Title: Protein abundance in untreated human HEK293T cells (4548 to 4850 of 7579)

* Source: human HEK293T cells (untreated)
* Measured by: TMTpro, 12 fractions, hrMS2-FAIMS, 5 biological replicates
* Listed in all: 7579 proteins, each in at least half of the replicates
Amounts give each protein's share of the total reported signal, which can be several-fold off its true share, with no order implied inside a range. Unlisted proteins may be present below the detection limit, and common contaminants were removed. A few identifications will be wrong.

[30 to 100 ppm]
Actin maturation protease (ACTMAP) [Q5BKX5]; Cytosolic carboxypeptidase 1 (AGTPBP1) [Q9UPW5]; Bromodomain and PHD finger-containing protein 3 (BRPF3) [Q9ULD4]; Threonylcarbamoyladenosine tRNA methylthiotransferase (CDKAL1) [Q5VV42]; Chromosome transmission fidelity protein 18 homolog (CHTF18) [Q8WVB6]; Ephrin-B1 (EFNB1) [P98172]; Engulfment and cell motility protein 1 (ELMO1) [Q92556]; Nuclear receptor subfamily 1 group D member 2 (NR1D2) [Q14995]; SIN3-HDAC complex-associated factor (SINHCAF) [Q9NP50]; Terminal nucleotidyltransferase 4A (TENT4A) [Q5XG87].
Translocator protein (TSPO) [P30536]; Vacuolar protein sorting-associated protein 52 homolog (VPS52) [Q8N1B4]; WD repeat-containing protein 81 (WDR81) [Q562E7]; WD repeat-containing protein WRAP73 (WRAP73) [Q9P2S5].

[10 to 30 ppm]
Multidrug resistance-associated protein 1 (ABCC1) [P33527]; Active breakpoint cluster region-related protein (ABR) [Q12979]; BRCA1-A complex subunit Abraxas 1 (ABRAXAS1) [Q6UWZ7]; Acylphosphatase-1 (ACYP1) [P07311]; Acireductone dioxygenase (ADI1) [Q9BV57]; Zinc finger protein AEBP2 (AEBP2) [Q6ZN18]; Transcription factor Gibbin (AHDC1) [Q5TGY3]; A-kinase-interacting protein 1 (AKIP1) [Q9NQ31]; Homeobox protein aristaless-like 4 (ALX4) [Q9H161]; Amphiphysin (AMPH) [P49418]; Anaphase-promoting complex subunit 5 (ANAPC5) [Q9UJX4]; Ankyrin repeat domain-containing protein 40 (ANKRD40) [Q6AI12]; DCC-interacting protein 13-beta (APPL2) [Q8NEU8]; Brefeldin A-inhibited guanine nucleotide-exchange protein 2 (ARFGEF2) [Q9Y6D5]; ADP-ribosylation factor-like protein 5B (ARL5B) [Q96KC2]; Cyclic AMP-dependent transcription factor ATF-1 (ATF1) [P18846]; Calcium-transporting ATPase type 2C member 1 (ATP2C1) [P98194]; Beta-2-microglobulin (B2M) [P61769].
Barrier-to-autointegration factor (BANF1) [O75531]; Protein BANP (BANP) [Q8N9N5]; Branched-chain alpha-ketoacid dehydrogenase kinase (BCKDK) [O14874]; Beclin-1 (BECN1) [Q14457]; Protein aurora borealis (BORA) [Q6PGQ7]; BLOC-1-related complex subunit 6 (BORCS6) [Q96GS4]; Breast cancer metastasis-suppressor 1 (BRMS1) [Q9HCU9]; UPF0711 protein C18orf21 (C18orf21) [Q32NC0]; Uncharacterized protein C19orf44 (C19orf44) [Q9H6X5]; Leydig cell tumor 10 kDa protein homolog (C19orf53) [Q9UNZ5]; C2 domain-containing protein 5 (C2CD5) [Q86YS7]; Complement C4-B (C4B) [P0C0L5]; Coiled-coil domain-containing protein 85C (CCDC85C) [A6NKD9]; Cyclin-H (CCNH) [P51946]; Cyclin-L1 (CCNL1) [Q9UK58]; Cyclin-T2 (CCNT2) [O60583]; Vacuolar fusion protein CCZ1 homolog (CCZ1) [P86791]; Membrane cofactor protein (CD46) [P15529].
CD9 antigen (CD9) [P21926]; CD99 antigen-like protein 2 (CD99L2) [Q8TCZ2]; Cyclin-dependent kinase 17 (CDK17) [Q00537]; Cyclin-dependent kinase 2-associated protein 1 (CDK2AP1) [O14519]; Cyclin-dependent kinase 6 (CDK6) [Q00534]; Centromere protein M (CENPM) [Q9NSP4]; Centrosomal protein of 76 kDa (CEP76) [Q8TAP6]; Cilia- and flagella-associated protein 58 (CFAP58) [Q5T655]; Rab proteins geranylgeranyltransferase component A 2 (CHML) [P26374]; Charged multivesicular body protein 6 (CHMP6) [Q96FZ7]; Carbohydrate sulfotransferase 14 (CHST14) [Q8NCH0]; Inhibitor of nuclear factor kappa-B kinase subunit alpha (CHUK) [O15111]; Protein Churchill (CHURC1) [Q8WUH1]; Creatine kinase M-type (CKM) [P06732]; CLK4-associating serine/arginine rich protein (CLASRP) [Q8N2M8]; Dual specificity protein kinase CLK3 (CLK3) [P49761]; Centriolin (CNTRL) [Q7Z7A1]; Cytochrome c oxidase assembly factor 1 homolog (COA1) [Q9GZY4].
Conserved oligomeric Golgi complex subunit 2 (COG2) [Q14746]; Ubiquinone biosynthesis O-methyltransferase, mitochondrial (COQ3) [Q9NZJ6]; Cytochrome c oxidase subunit 7C, mitochondrial (COX7C) [P15954]; CREB-regulated transcription coactivator 2 (CRTC2) [Q53ET0]; Lysosomal protective protein (CTSA) [P10619]; Cathepsin B (CTSB) [P07858]; Copper homeostasis protein cutC homolog (CUTC) [Q9NTM9]; Cytochrome b5 type B (CYB5B) [O43169]; Cytochrome c1, heme protein, mitochondrial (CYC1) [P08574]; DDB1- and CUL4-associated factor 4 (DCAF4) [Q8WV16]; DET1- and DDB1-associated protein 1 (DDA1) [Q9BW61]; Protein DDI1 homolog 2 (DDI2) [Q5TDH0]; ATP-dependent DNA helicase DDX31 (DDX31) [Q9H8H2]; DEP domain-containing protein 7 (DEPDC7) [Q96QD5]; Diacylglycerol kinase delta (DGKD) [Q16760]; Auxilin (DNAJC6) [O75061]; Deoxyribonuclease-2-alpha (DNASE2) [O00115]; Dynamin-1 (DNM1) [Q05193].
Zinc finger protein neuro-d4 (DPF1) [E9PDV3]; 2-(3-amino-3-carboxypropyl)histidine synthase subunit 2 (DPH2) [Q9BQC3]; Dual specificity protein phosphatase 9 (DUSP9) [Q99956]; E3 ubiquitin-protein ligase DZIP3 (DZIP3) [Q86Y13]; Elongator complex protein 4 (ELP4) [Q96EB1]; Elongator complex protein 5 (ELP5) [Q8TE02]; Band 4.1-like protein 1 (EPB41L1) [Q9H4G0]; Enhancer of polycomb homolog 1 (EPC1) [Q9H2F5]; Epsin-2 (EPN2) [O95208]; DNA excision repair protein ERCC-6 (ERCC6) [Q03468]; Ergosterol biosynthetic protein 28 homolog (ERG28) [Q9UKR5]; Endoplasmic reticulum lectin 1 (ERLEC1) [Q96DZ1]; N-acetyltransferase ESCO2 (ESCO2) [Q56NI9]; Exosome complex component RRP46 (EXOSC5) [Q9NQT4]; Protein NOXP20 (FAM114A1) [Q8IWE2]; Soluble lamin-associated protein of 75 kDa (FAM169A) [Q9Y6X4]; Protein FAM3C (FAM3C) [Q92520]; FERM, ARHGEF and pleckstrin domain-containing protein 2 (FARP2) [O94887].
F-box only protein 21 (FBXO21) [O94952]; F-box only protein 42 (FBXO42) [Q6P3S6]; FLYWCH-type zinc finger-containing protein 1 (FLYWCH1) [Q4VC44]; Fibronectin type-III domain-containing protein 3A (FNDC3A) [Q9Y2H6]; Forkhead box protein M1 (FOXM1) [Q08050]; Forkhead box protein O3 (FOXO3) [O43524]; Fucose-1-phosphate guanylyltransferase (FPGT) [O14772]; FUN14 domain-containing protein 2 (FUNDC2) [Q9BWH2]; Polypeptide N-acetylgalactosaminyltransferase 1 (GALNT1) [Q10472]; Transcription factor GATA-6 (GATA6) [Q92908]; Guanine nucleotide-binding protein subunit beta-4 (GNB4) [Q9HAV0]; Glypican-4 (GPC4) [O75487]; Phospholipid hydroperoxide glutathione peroxidase GPX4 (GPX4) [P36969]; Progranulin (GRN) [P28799]; Transcription initiation factor IIA subunit 2 (GTF2A2) [P52657]; Transcription factor IIIA (GTF3A) [Q92664]; Histone H2A.Z (H2AZ1) [P0C0S5]; HAUS augmin-like complex subunit 2 (HAUS2) [Q9NVX0].
Histone deacetylase 3 (HDAC3) [O15379]; Guanosine-3',5'-bis(diphosphate) 3'-pyrophosphohydrolase MESH1 (HDDC3) [Q8N4P3]; HEAT repeat-containing protein 6 (HEATR6) [Q6AI08]; Zinc finger protein 40 (HIVEP1) [F5H212]; 3-keto-steroid reductase/17-beta-hydroxysteroid dehydrogenase 7 (HSD17B7) [P56937]; Isocitrate dehydrogenase [NAD] subunit gamma, mitochondrial (IDH3G) [P51553]; Immunoglobulin superfamily member 8 (IGSF8) [Q969P0]; Inhibitor of growth protein 2 (ING2) [Q9H160]; INO80 complex subunit B (INO80B) [Q9C086]; Type II inositol 1,4,5-trisphosphate 5-phosphatase (INPP5B) [P32019]; Inositol hexakisphosphate kinase 1 (IP6K1) [Q92551]; Inositol-tetrakisphosphate 1-kinase (ITPK1) [Q13572]; KAT8 regulatory NSL complex subunit 3 (KANSL3) [Q9P2N6]; BTB/POZ domain-containing protein KCTD20 (KCTD20) [Q7Z5Y7]; Histone-lysine N-methyltransferase 2B (KMT2B) [Q9UMN6]; L-2-hydroxyglutarate dehydrogenase, mitochondrial (L2HGDH) [Q9H9P8]; Trans-3-hydroxy-L-proline dehydratase (L3HYPDH) [Q96EM0]; Lethal(3)malignant brain tumor-like protein 2 (L3MBTL2) [Q969R5].
VIP36-like protein (LMAN2L) [Q9H0V9]; Protein LSM12 (LSM12) [Q3MHD2]; ADP-ribose glycohydrolase MACROD1 (MACROD1) [Q9BQ69]; Mitogen-activated protein kinase 3 (MAPK3) [P27361]; Methylcrotonoyl-CoA carboxylase subunit alpha, mitochondrial (MCCC1) [Q96RQ3]; Chromatin modification-related protein MEAF6 (MEAF6) [Q9HAF1]; Mediator of RNA polymerase II transcription subunit 27 (MED27) [Q6P2C8]; Myocyte-specific enhancer factor 2D (MEF2D) [Q14814]; tRNA (guanine-N(7)-)-methyltransferase (METTL1) [Q9UBP6]; RNA-binding protein MEX3A (MEX3A) [A1L020]; Melanoma inhibitory activity protein 2 (MIA2) [Q96PC5]; Malectin (MLEC) [Q14165]; Protein AF-10 (MLLT10) [P55197]; Molybdenum cofactor sulfurase (MOCOS) [Q96EN8]; rRNA methyltransferase 2, mitochondrial (MRM2) [Q9UI43]; MRN complex-interacting protein (MRNIP) [Q6NTE8]; Large ribosomal subunit protein uL16m (MRPL16) [Q9NX20]; Large ribosomal subunit protein bL20m (MRPL20) [Q9BYC9].
Large ribosomal subunit protein bL27m (MRPL27) [Q9P0M9]; Large ribosomal subunit protein bL28m (MRPL28) [Q13084]; Large ribosomal subunit protein bL32m (MRPL32) [Q9BYC8]; Large ribosomal subunit protein uL4m (MRPL4) [Q9BYD3]; Small ribosomal subunit protein uS11m (MRPS11) [P82912]; Magnesium transporter MRS2 homolog, mitochondrial (MRS2) [Q9HD23]; Myb/SANT-like DNA-binding domain-containing protein 2 (MSANTD2) [Q6P1R3]; Metastasis-associated protein MTA3 (MTA3) [Q9BTC8]; Mitochondrial carrier homolog 1 (MTCH1) [Q9NZJ7]; Myotubularin (MTM1) [Q13496]; Phosphatidylinositol-3,5-bisphosphate 3-phosphatase MTMR2 (MTMR2) [Q13614]; Poly(A) RNA polymerase, mitochondrial (MTPAP) [Q9NVV4]; Metaxin-2 (MTX2) [O75431]; Nuclear receptor coactivator 3 (NCOA3) [Q9Y6Q9]; NADH dehydrogenase [ubiquinone] 1 alpha subcomplex subunit 12 (NDUFA12) [Q9UI09]; NADH dehydrogenase [ubiquinone] 1 alpha subcomplex subunit 2 (NDUFA2) [O43678]; E3 ubiquitin-protein ligase NEDD4-like (NEDD4L) [Q96PU5]; Serine/threonine-protein kinase Nek6 (NEK6) [Q9HC98].
Nuclear factor of activated T-cells, cytoplasmic 3 (NFATC3) [Q12968]; NF-kappa-B inhibitor-like protein 1 (NFKBIL1) [Q9UBC1]; Nuclear exosome regulator NRDE2 (NRDE2) [Q9H7Z3]; Nucleobindin-2 (NUCB2) [P80303]; Nucleotide triphosphate diphosphatase NUDT15 (NUDT15) [Q9NV35]; Oxidoreductase NAD-binding domain-containing protein 1 (OXNAD1) [Q96HP4]; PAXIP1-associated glutamate-rich protein 1 (PAGR1) [Q9BTK6]; Pantothenate kinase 2, mitochondrial (PANK2) [Q9BZ23]; PAS domain-containing serine/threonine-protein kinase (PASK) [Q96RG2]; PAX-interacting protein 1 (PAXIP1) [Q6ZW49]; Pterin-4-alpha-carbinolamine dehydratase 2 (PCBD2) [Q9H0N5]; Propionyl-CoA carboxylase alpha chain, mitochondrial (PCCA) [P05165]; Protocadherin-9 (PCDH9) [Q9HC56]; PCI domain-containing protein 2 (PCID2) [Q5JVF3]; Programmed cell death protein 2 (PDCD2) [Q16342]; [Pyruvate dehydrogenase (acetyl-transferring)] kinase isozyme 3, mitochondrial (PDK3) [Q15120]; PDZ and LIM domain protein 2 (PDLIM2) [Q96JY6]; Phagosome assembly factor 1 (PHAF1) [Q9BSU1].
Phosphorylase b kinase regulatory subunit alpha, skeletal muscle isoform (PHKA1) [P46020]; Pleckstrin homology-like domain family B member 1 (PHLDB1) [Q86UU1]; 1-phosphatidylinositol 4,5-bisphosphate phosphodiesterase gamma-2 (PLCG2) [P16885]; Pleckstrin homology domain-containing family G member 3 (PLEKHG3) [A1L390]; Paraneoplastic antigen-like protein 8A (PNMA8A) [Q86V59]; Protein O-glucosyltransferase 3 (POGLUT3) [Q7Z4H8]; DNA-directed RNA polymerase I subunit RPA43 (POLR1F) [Q3B726]; DNA-directed RNA polymerases I, II, and III subunit RPABC2 (POLR2F) [P61218]; DNA-directed RNA polymerases I, II, and III subunit RPABC4 (POLR2K) [P53803]; DNA-directed RNA polymerase II subunit GRINL1A (POLR2M) [P0CAP2]; Phostensin (PPP1R18) [Q6NYC8]; Peroxisome proliferator-activated receptor gamma coactivator-related protein 1 (PPRC1) [Q5VV67]; Protein kinase C iota type (PRKCI) [P41743]; Small ribosomal subunit protein mS39 (PTCD3) [Q96EY7]; R3H and coiled-coil domain-containing protein 1 (R3HCC1) [Q9Y3T6]; Ras-related protein Rab-2A (RAB2A) [P61019]; Cell cycle checkpoint protein RAD17 (RAD17) [O75943]; RalA-binding protein 1 (RALBP1) [Q15311].
RNA guanine-N7 methyltransferase activating subunit (RAMAC) [Q9BTL3]; Ran-binding protein 10 (RANBP10) [Q6VN20]; Probable arginine--tRNA ligase, mitochondrial (RARS2) [Q5T160]; Probable RNA-binding protein 18 (RBM18) [Q96H35]; RNA-binding protein 41 (RBM41) [Q96IZ5]; Arginine-glutamic acid dipeptide repeats protein (RERE) [Q9P2R6]; Man(5)GlcNAc(2)-PP-dolichol translocation protein RFT1 (RFT1) [Q96AA3]; E3 ubiquitin-protein ligase RNF14 (RNF14) [Q9UBS8]; E3 ubiquitin-protein ligase RING2 (RNF2) [Q99496]; E3 ubiquitin-protein ligase RNF34 (RNF34) [Q969K3]; Protein fantom (RPGRIP1L) [Q68CZ1]; Replication termination factor 2 (RTF2) [Q9BY42]; Sal-like protein 2 (SALL2) [F5H433]; Sarcosine dehydrogenase, mitochondrial (SARDH) [Q9UL12]; NAD(+) hydrolase SARM1 (SARM1) [Q6SZW1]; Selenocysteine lyase (SCLY) [Q96I15]; Protein SCO1 homolog, mitochondrial (SCO1) [O75880]; Selenocysteine insertion sequence-binding protein 2-like (SECISBP2L) [Q93073].
Leukocyte elastase inhibitor (SERPINB1) [P30740]; Serpin B9 (SERPINB9) [P50453]; SEC14 domain and spectrin repeat-containing protein 1 (SESTD1) [Q86VW0]; Splicing factor 3B subunit 4 (SF3B4) [Q15427]; Sedoheptulokinase (SHPK) [A0A0B4J2A0]; NAD-dependent protein deacylase sirtuin-6 (SIRT6) [Q8N6T7]; Reduced folate transporter (SLC19A1) [P41440]; Mitochondrial dicarboxylate carrier (SLC25A10) [Q9UBX3]; ADP/ATP translocase 1 (SLC25A4) [P12235]; Zinc transporter ZIP10 (SLC39A10) [Q9ULF5]; Structure-specific endonuclease subunit SLX4 (SLX4) [Q8IY92]; Protein SLX4IP (SLX4IP) [Q5VYV7]; U4/U6.U5 small nuclear ribonucleoprotein 27 kDa protein (SNRNP27) [Q8WVK2]; Vinexin (SORBS3) [O60504]; Son of sevenless homolog 1 (SOS1) [Q07889]; Speckle-type POZ protein (SPOP) [O43791]; Sequestosome-1 (SQSTM1) [Q13501]; Serine racemase (SRR) [Q9GZT4].
Stromal interaction molecule 1 (STIM1) [Q13586]; Serine/threonine-protein kinase 33 (STK33) [Q9BYT3]; Striatin-4 (STRN4) [Q9NRL3]; Syntaxin-12 (STX12) [Q86Y82]; Syntaxin-3 (STX3) [Q13277]; Syntaxin-4 (STX4) [Q12846]; Histone-lysine N-methyltransferase SUV39H1 (SUV39H1) [O43463]; Histone-lysine N-methyltransferase SUV39H2 (SUV39H2) [Q9H5I1]; Synaptophysin (SYP) [P08247]; Transcription initiation factor TFIID subunit 8 (TAF8) [Q7Z7C8]; Serine/threonine-protein kinase TBK1 (TBK1) [Q9UHD2]; F-box-like/WD repeat-containing protein TBL1XR1 (TBL1XR1) [Q9BZK7]; Trichoplein keratin filament-binding protein (TCHP) [Q9BT92]; G/T mismatch-specific thymine DNA glycosylase (TDG) [Q13569]; Tyrosyl-DNA phosphodiesterase 2 (TDP2) [O95551]; Transcription factor AP-2 gamma (TFAP2C) [Q92754]; Complex I assembly factor TIMMDC1, mitochondrial (TIMMDC1) [Q9NPL8]; Transmembrane protein 11, mitochondrial (TMEM11) [P17152].
Transmembrane protein 43 (TMEM43) [Q9BTV4]; DNA topoisomerase 3-alpha (TOP3A) [Q13472]; E3 ubiquitin-protein ligase Topors (TOPORS) [Q9NS56]; Torsin-1A (TOR1A) [O14656]; EKC/KEOPS complex subunit TP53RK (TP53RK) [Q96S44]; Trafficking protein particle complex subunit 9 (TRAPPC9) [Q96Q05]; Tripartite motif-containing protein 3 (TRIM3) [O75382]; Tastin (TROAP) [Q12815]; tRNA-splicing endonuclease subunit Sen34 (TSEN34) [Q9BSV6]; Teashirt homolog 3 (TSHZ3) [Q63HK5]; Tetratricopeptide repeat protein 13 (TTC13) [Q8NBP0]; Tetratricopeptide repeat protein 14 (TTC14) [Q96N46]; Tetratricopeptide repeat protein 21B (TTC21B) [Q7Z4L5]; Tetratricopeptide repeat protein 7B (TTC7B) [Q86TV6]; Gamma-tubulin complex component 3 (TUBGCP3) [Q96CW5]; Ubiquitin-conjugating enzyme E2 R2 (UBE2R2) [Q712K3]; E3 ubiquitin-protein ligase UBR1 (UBR1) [Q8IWV7]; ####Uracil phosphoribosyltransferase homolog (UPRT) [F8W6E9].
Ubiquinol-cytochrome c reductase complex assembly factor 1 (UQCC1) [Q9NVA1]; Ubiquitin carboxyl-terminal hydrolase 25 (USP25) [Q9UHP3]; Ubiquitin carboxyl-terminal hydrolase 28 (USP28) [Q96RU2]; Ubiquitin carboxyl-terminal hydrolase 42 (USP42) [Q9H9J4]; Protein UXT (UXT) [Q9UBK9]; Vascular endothelial zinc finger 1 (VEZF1) [Q14119]; Intermembrane lipid transfer protein VPS13B (VPS13B) [Q7Z7G8]; Vam6/Vps39-like protein (VPS39) [Q96JC1]; Vacuolar protein sorting-associated protein 51 homolog (VPS51) [Q9UID3]; Actin-binding protein WASF1 (WASF1) [Q92558]; WW domain-binding protein 4 (WBP4) [O75554]; WD repeat-containing protein 35 (WDR35) [Q9P2L0]; WD repeat-containing protein 55 (WDR55) [Q9H6Y2]; NEDD4-like E3 ubiquitin-protein ligase WWP1 (WWP1) [Q9H0M0]; Xylulose kinase (XYLB) [O75191]; Transcriptional regulator Kaiso (ZBTB33) [Q86T24]; Zinc finger and BTB domain-containing protein 9 (ZBTB9) [Q96C00]; Zinc finger protein 239 (ZNF239) [Q16600].
Zinc finger protein 507 (ZNF507) [Q8TCN5].